== Trappc2 – Trafficking protein particle complex 2, Rattus norvegicus ==

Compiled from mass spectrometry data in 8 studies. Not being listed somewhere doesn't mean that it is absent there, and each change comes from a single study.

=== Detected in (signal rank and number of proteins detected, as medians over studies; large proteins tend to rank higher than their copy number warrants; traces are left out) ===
spinal cord	rank 1400 of 6900 (2 studies, 1100 to 1800)
spermatocytes	rank 1700 of 4300 (1 study)
spermatids	rank 1800 of 4200 (1 study)
Sertoli cells	rank 2600 of 4400 (1 study)
frontal cortex	rank 3200 of 4800 (1 study)
hippocampus	rank 4600 of 8500 (2 studies, 4300 to 4900)

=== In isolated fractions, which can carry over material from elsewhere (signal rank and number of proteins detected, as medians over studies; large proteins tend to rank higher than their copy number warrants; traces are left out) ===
brain, synaptic vesicles	rank 300 of 3200 (1 study)

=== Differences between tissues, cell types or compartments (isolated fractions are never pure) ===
Rattus norvegicus brain | synaptic vesicle fraction vs synaptosome fraction | quantified only in Synaptic vesicles (n=3)